NCU00590 Pyridoxamine 5'-phosphate oxidase putative domain-containing protein in Neurospora crassa

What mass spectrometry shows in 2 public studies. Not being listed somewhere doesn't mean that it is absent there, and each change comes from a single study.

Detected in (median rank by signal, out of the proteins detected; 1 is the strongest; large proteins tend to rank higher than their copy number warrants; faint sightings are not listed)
• conidia: no. 1400 of 3600 (1 study)
• mycelium: no. 1600 of 3600 (1 study)
• cultured cells: no. 1700 of 3600 (1 study)